THBS1, Uncharacterized protein in Gallus gallus

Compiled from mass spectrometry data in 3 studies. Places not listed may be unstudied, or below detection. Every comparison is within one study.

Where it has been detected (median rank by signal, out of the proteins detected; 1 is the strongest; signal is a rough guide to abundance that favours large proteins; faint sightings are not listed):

  embryonic fibroblasts | rank 250 of 2300 (1 study)
  chondrogenic micromass culture | rank 2000 of 5900 (1 study)

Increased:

  day 15 vs day 1 of chondrogenic culture, in chondrogenic micromass cultures from chicken embryonic limb bud chondroprogenitor cells: 3.8x (n=3)
  day 6 vs day 1 of chondrogenic culture, in chondrogenic micromass cultures from chicken embryonic limb bud chondroprogenitor cells: 2.1x (n=3)

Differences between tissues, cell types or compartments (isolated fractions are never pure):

  migrasomes (collagen) vs cell body, in Gallus gallus embryo cells: 2.1x lower (n=3)
  migrasomes (trypsin) vs cell body, in Gallus gallus embryo cells: 2.3x lower (n=2)